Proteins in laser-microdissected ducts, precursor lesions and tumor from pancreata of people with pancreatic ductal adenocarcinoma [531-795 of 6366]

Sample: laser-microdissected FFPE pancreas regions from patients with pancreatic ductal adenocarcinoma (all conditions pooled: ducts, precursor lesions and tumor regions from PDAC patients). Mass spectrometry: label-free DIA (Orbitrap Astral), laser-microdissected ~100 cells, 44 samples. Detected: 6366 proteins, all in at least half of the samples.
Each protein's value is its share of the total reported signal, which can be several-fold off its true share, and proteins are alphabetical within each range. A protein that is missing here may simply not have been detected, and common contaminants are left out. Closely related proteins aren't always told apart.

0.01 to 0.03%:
ACADM (Medium-chain specific acyl-CoA dehydrogenase, mitochondrial); ACLY (ATP-citrate synthase); ACOT7 (Cytosolic acyl coenzyme A thioester hydrolase); ACP1 (Low molecular weight phosphotyrosine protein phosphatase); ACTR1A (Alpha-centractin); AHNAK2 (Protein AHNAK2); ALDH1B1 (Aldehyde dehydrogenase X, mitochondrial); AMY2A (Pancreatic alpha-amylase); ANPEP (Aminopeptidase N); ANXA7 (Annexin A7); AP2B1 (AP-2 complex subunit beta); AP2S1 (AP-2 complex subunit sigma); ARCN1 (Coatomer subunit delta); ARL8B (ADP-ribosylation factor-like protein 8B); ARPC1B (Actin-related protein 2/3 complex subunit 1B); ASAH1 (Acid ceramidase); ASL (Argininosuccinate lyase); ASS1 (Argininosuccinate synthase); ATIC (Bifunctional purine biosynthesis protein ATIC); ATP2A2 (Sarcoplasmic/endoplasmic reticulum calcium ATPase 2); ATP5ME (ATP synthase F(0) complex subunit e, mitochondrial); ATP5PD (ATP synthase peripheral stalk subunit d, mitochondrial); ATP5PO (ATP synthase peripheral stalk subunit OSCP, mitochondrial).
ATP6V1A (V-type proton ATPase catalytic subunit A); C1QBP (Complement component 1 Q subcomponent-binding protein, mitochondrial); CAND1 (Cullin-associated NEDD8-dissociated protein 1); CAPS (Calcyphosin); CAPZA2 (F-actin-capping protein subunit alpha-2); CAPZB (F-actin-capping protein subunit beta); CARHSP1 (Calcium-regulated heat-stable protein 1); CAST (Calpastatin); CAT (Catalase); CAVIN1 (Caveolae-associated protein 1); CCT5 (T-complex protein 1 subunit epsilon); CCT6B (T-complex protein 1 subunit zeta-2); CCT7 (T-complex protein 1 subunit eta); CDC42 (Cell division control protein 42 homolog); CELA2A (Chymotrypsin-like elastase family member 2A); CHCHD2P9/CHCHD2 (Putative coiled-coil-helix-coiled-coil-helix domain-containing protein CHCHD2P9, mitochondrial); CIRBP (Cold-inducible RNA-binding protein); CLTA (Clathrin light chain A); CLU (Clusterin); CMBL (Carboxymethylenebutenolidase homolog); COL18A1 (Collagen alpha-1(XVIII) chain); COL4A2 (Collagen alpha-2(IV) chain); COPG1 (Coatomer subunit gamma-1).
CORO1B (Coronin-1B); COX5B (Cytochrome c oxidase subunit 5B, mitochondrial); COX7A2 (Cytochrome c oxidase subunit 7A2, mitochondrial); CPNE3 (Copine-3); CRIP2 (Cysteine-rich protein 2); CRP (C-reactive protein); CTSZ (Cathepsin Z); CYCS (Cytochrome c); DAD1 (Dolichyl-diphosphooligosaccharide--protein glycosyltransferase subunit DAD1); DARS1 (Aspartate--tRNA ligase, cytoplasmic); DDB1 (DNA damage-binding protein 1); DDX1 (ATP-dependent RNA helicase DDX1); DDX3X (ATP-dependent RNA helicase DDX3X); DDX5 (Probable ATP-dependent RNA helicase DDX5); DECR1 (2,4-dienoyl-CoA reductase [(3E)-enoyl-CoA-producing], mitochondrial); DHRS7 (Dehydrogenase/reductase SDR family member 7); DNM2 (Dynamin-2); DPYSL3 (Dihydropyrimidinase-related protein 3); DYNLL2 (Dynein light chain 2, cytoplasmic); DYNLRB1 (Dynein light chain roadblock-type 1); ECH1 (Delta(3,5)-Delta(2,4)-dienoyl-CoA isomerase, mitochondrial); ECHS1 (Enoyl-CoA hydratase, mitochondrial); EFHD2 (EF-hand domain-containing protein D2).
EIF2S1 (Eukaryotic translation initiation factor 2 subunit 1); EIF3A (Eukaryotic translation initiation factor 3 subunit A); EIF3D (Eukaryotic translation initiation factor 3 subunit D); EIF3H (Eukaryotic translation initiation factor 3 subunit H); EIF6 (Eukaryotic translation initiation factor 6); ELAVL1 (ELAV-like protein 1); EMD (Emerin); EMILIN1 (EMILIN-1); EPHX1 (Epoxide hydrolase 1); EPRS1 (Bifunctional glutamate/proline--tRNA ligase); ERGIC1 (Endoplasmic reticulum-Golgi intermediate compartment protein 1); ERO1A (ERO1-like protein alpha); ERP29 (Endoplasmic reticulum resident protein 29); ERP44 (Endoplasmic reticulum resident protein 44); ESD (S-formylglutathione hydrolase); ETFA (Electron transfer flavoprotein subunit alpha, mitochondrial); ETHE1 (Persulfide dioxygenase ETHE1, mitochondrial); EWSR1 (RNA-binding protein EWS); FBLN1 (Fibulin-1); FBP1 (Fructose-1,6-bisphosphatase 1); FGA (Fibrinogen alpha chain); FGG (Fibrinogen gamma chain); FKBP2 (Peptidyl-prolyl cis-trans isomerase FKBP2).
FKBP3 (Peptidyl-prolyl cis-trans isomerase FKBP3); FKBP9 (Peptidyl-prolyl cis-trans isomerase FKBP9); FLOT1 (Flotillin-1); FUBP3 (Far upstream element-binding protein 3); FXR1 (RNA-binding protein FXR1); G3BP1 (Ras GTPase-activating protein-binding protein 1); GAA (Lysosomal alpha-glucosidase); GATD3 (Glutamine amidotransferase-like class 1 domain-containing protein 3, mitochondrial); GET3 (ATPase GET3); GFPT1 (Glutamine--fructose-6-phosphate aminotransferase [isomerizing] 1); GFUS (GDP-L-fucose synthase); GMPS (GMP synthase [glutamine-hydrolyzing]); GNAS (Guanine nucleotide-binding protein G(s) subunit alpha isoforms XLas); GPX1 (Glutathione peroxidase 1); GSR (Glutathione reductase, mitochondrial); GSS (Glutathione synthetase); HDLBP (Vigilin); HEXB (Beta-hexosaminidase subunit beta); HNRNPA0 (Heterogeneous nuclear ribonucleoprotein A0); HNRNPH2 (Heterogeneous nuclear ribonucleoprotein H2); IGFBP7 (Insulin-like growth factor-binding protein 7); IGHM (Immunoglobulin heavy constant mu); ILF3 (Interleukin enhancer-binding factor 3).
IMMT (MICOS complex subunit MIC60); IMPDH2 (Inosine-5'-monophosphate dehydrogenase 2); ITGA3 (Integrin alpha-3); JCHAIN (Immunoglobulin J chain); KHDRBS1 (KH domain-containing, RNA-binding, signal transduction-associated protein 1); KIF5B (Kinesin-1 heavy chain); LAD1 (Ladinin-1); LANCL1 (Glutathione S-transferase LANCL1); LEMD2 (LEM domain-containing protein 2); LRPPRC (Leucine-rich PPR motif-containing protein, mitochondrial); LSM3 (U6 snRNA-associated Sm-like protein LSm3); LYPLA1 (Acyl-protein thioesterase 1); MAGOH/MAGOHB (Protein mago nashi homolog); MAGT1 (Dolichyl-diphosphooligosaccharide--protein glycosyltransferase subunit MAGT1); MAOB (Amine oxidase [flavin-containing] B); MAP4 (Microtubule-associated protein 4); MAPK1 (Mitogen-activated protein kinase 1); MAPRE1 (Microtubule-associated protein RP/EB family member 1); MARCKS (Myristoylated alanine-rich C-kinase substrate); MAT2A (S-adenosylmethionine synthase isoform type-2); MAT2B (Methionine adenosyltransferase 2 subunit beta); MTHFD1 (C-1-tetrahydrofolate synthase, cytoplasmic); MYADM (Myeloid-associated differentiation marker).
MYO1C (Unconventional myosin-Ic); MYOF (Myoferlin); NAP1L1 (Nucleosome assembly protein 1-like 1); NDUFS1 (NADH-ubiquinone oxidoreductase 75 kDa subunit, mitochondrial); NEDD8 (Ubiquitin-like protein NEDD8); NHERF1 (Na(+)/H(+) exchange regulatory cofactor NHE-RF1); NIBAN2 (Protein Niban 2); NIPSNAP2 (Protein NipSnap homolog 2); NQO1 (NAD(P)H dehydrogenase [quinone] 1); NSF (Vesicle-fusing ATPase); NUCB1 (Nucleobindin-1); NUDT21 (Cleavage and polyadenylation specificity factor subunit 5); NUP93 (Nuclear pore complex protein Nup93); PABPN1 (Polyadenylate-binding protein 2); PAFAH1B3 (Platelet-activating factor acetylhydrolase IB subunit alpha1); PAICS (Bifunctional phosphoribosylaminoimidazole carboxylase/phosphoribosylaminoimidazole succinocarboxamide synthetase); PALLD (Palladin); PARP1 (Poly [ADP-ribose] polymerase 1); PCBD1 (Pterin-4-alpha-carbinolamine dehydratase); PCMT1 (Protein-L-isoaspartate(D-aspartate) O-methyltransferase); PCYT1A (Choline-phosphate cytidylyltransferase A); PDAP1 (28 kDa heat- and acid-stable phosphoprotein); PDLIM5 (PDZ and LIM domain protein 5).
PDLIM7 (PDZ and LIM domain protein 7); PDXK (Pyridoxal kinase); PFKL (ATP-dependent 6-phosphofructokinase, liver type); PGD (6-phosphogluconate dehydrogenase, decarboxylating); PGLS (6-phosphogluconolactonase); PGM2 (Phosphopentomutase); PGRMC1 (Membrane-associated progesterone receptor component 1); PIGR (Polymeric immunoglobulin receptor); PKP3 (Plakophilin-3); PLG (Plasminogen); PML (Protein PML); PMPCB (Mitochondrial-processing peptidase subunit beta); POLR2A (DNA-directed RNA polymerase II subunit RPB1); PPL (Periplakin); PPP1CB (Serine/threonine-protein phosphatase PP1-beta catalytic subunit); PPP2R1A (Serine/threonine-protein phosphatase 2A 65 kDa regulatory subunit A alpha isoform); PSMA5 (Proteasome subunit alpha type-5); PSMA6 (Proteasome subunit alpha type-6); PSMB1 (Proteasome subunit beta type-1); PSMB2 (Proteasome subunit beta type-2); PSMB4 (Proteasome subunit beta type-4); PSMB6 (Proteasome subunit beta type-6); PSMD13 (26S proteasome non-ATPase regulatory subunit 13).
PSME2 (Proteasome activator complex subunit 2); PTGR1 (Prostaglandin reductase 1); PURA (Transcriptional activator protein Pur-alpha); RAB2A (Ras-related protein Rab-2A); RAB3GAP1 (Rab3 GTPase-activating protein catalytic subunit); RAD23B (UV excision repair protein RAD23 homolog B); RANBP1 (Ran-specific GTPase-activating protein); RARS1 (Arginine--tRNA ligase, cytoplasmic); RBBP4 (Histone-binding protein RBBP4); RBM3 (RNA-binding protein 3); RBM39 (RNA-binding protein 39); RBM8A (RNA-binding protein 8A); RBP1 (Retinol-binding protein 1); RCC1 (Regulator of chromosome condensation); RCC2 (Protein RCC2); RCN1 (Reticulocalbin-1); REEP5 (Receptor expression-enhancing protein 5); RIC1 (Guanine nucleotide exchange factor subunit RIC1); RPL11 (Large ribosomal subunit protein uL5); RPL13A (Large ribosomal subunit protein uL13); RPL18A (Large ribosomal subunit protein eL20); RPL23 (Large ribosomal subunit protein uL14); RPL3 (Large ribosomal subunit protein uL3).
RPL35A (Large ribosomal subunit protein eL33); RPL5 (Large ribosomal subunit protein uL18); RTCB (RNA-splicing ligase RtcB homolog); RUVBL1 (RuvB-like 1); SAR1A (Small COPII coat GTPase SAR1A); SDHA (Succinate dehydrogenase [ubiquinone] flavoprotein subunit, mitochondrial); SEC23A (Protein transport protein Sec23A); SEC31A (Protein transport protein Sec31A); SEC61B (Protein transport protein Sec61 subunit beta); SEPTIN11 (Septin-11); SEPTIN2 (Septin-2); SERBP1 (SERPINE1 mRNA-binding protein 1); SERPINB1 (Leukocyte elastase inhibitor); SF3B2 (Splicing factor 3B subunit 2); SF3B3 (Splicing factor 3B subunit 3); SFN (14-3-3 protein sigma); SNRNP200 (U5 small nuclear ribonucleoprotein 200 kDa helicase); SNRPB2 (U2 small nuclear ribonucleoprotein B''); SNRPGP15/SNRPG (Putative small nuclear ribonucleoprotein G-like protein 15); SPAG9 (C-Jun-amino-terminal kinase-interacting protein 4); SRRM2 (Serine/arginine repetitive matrix protein 2); SRRT (Serrate RNA effector molecule homolog); SRSF10 (Serine/arginine-rich splicing factor 10).
STARD10 (START domain-containing protein 10); STAT1 (Signal transducer and activator of transcription 1-alpha/beta); SULT1C2 (Sulfotransferase 1C2); SUMF2 (Inactive C-alpha-formylglycine-generating enzyme 2); SUMO1 (Small ubiquitin-related modifier 1); SYNCRIP (Heterogeneous nuclear ribonucleoprotein Q); SYNE1 (Nesprin-1); SYPL1 (Synaptophysin-like protein 1); TARDBP (TAR DNA-binding protein 43); TFG (Protein TFG); THRAP3 (Thyroid hormone receptor-associated protein 3); TIAL1 (Nucleolysin TIAR); TLN1 (Talin-1); TM9SF2 (Transmembrane 9 superfamily member 2); TMEM43 (Transmembrane protein 43); TNC (Tenascin); TOP1 (DNA topoisomerase 1); TPD52L2 (Tumor protein D54); TPM2 (Tropomyosin beta chain); TSPAN8 (Tetraspanin-8); TST (Thiosulfate sulfurtransferase); TXNDC17 (Thioredoxin domain-containing protein 17); U2AF1 (Splicing factor U2AF 35 kDa subunit).
UBTF (Nucleolar transcription factor 1); UGDH (UDP-glucose 6-dehydrogenase); UGP2 (UTP--glucose-1-phosphate uridylyltransferase); UQCRFS1 (Cytochrome b-c1 complex subunit Rieske, mitochondrial); USP14 (Ubiquitin carboxyl-terminal hydrolase 14); USP5 (Ubiquitin carboxyl-terminal hydrolase 5); VARS1 (Valine--tRNA ligase); VCAN (Versican core protein); VPS35 (Vacuolar protein sorting-associated protein 35); VPS4B (Vacuolar protein sorting-associated protein 4B); VTA1 (Vacuolar protein sorting-associated protein VTA1 homolog); VTN (Vitronectin).